Title: EGM_08298 (Fatty acid synthase) in Macaca fascicularis [G7PTC0]

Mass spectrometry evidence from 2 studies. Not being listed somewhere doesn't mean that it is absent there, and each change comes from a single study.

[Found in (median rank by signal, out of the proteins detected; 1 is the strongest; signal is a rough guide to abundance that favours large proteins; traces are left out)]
- spinal cord | rank 130 of 5200 (1 study)
- cerebral cortex | rank 220 of 5300 (1 study)
- liver | rank 310 of 4300 (1 study)